Uncharacterized protein (XELAEV_18015066mg), Xenopus laevis

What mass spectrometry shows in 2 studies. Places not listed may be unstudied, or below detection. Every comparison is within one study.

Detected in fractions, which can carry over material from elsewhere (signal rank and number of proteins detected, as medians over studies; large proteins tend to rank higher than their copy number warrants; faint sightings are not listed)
egg extract, chromatin  no. 150 of 1100 (1 study)

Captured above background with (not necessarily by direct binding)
SCAI-N antibody pull-down vs control IgG, in antibody pull-downs from Xenopus laevis egg extract: 3x (n=4)

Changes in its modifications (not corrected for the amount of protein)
S994 phosphorylation (A0A974DHA3): Gwl depletion vs control antibody, at germinal vesicle breakdown, in progesterone-matured Xenopus laevis oocytes injected with HA-TRIM21 mRNA: quantified only in control GVBD (n=5)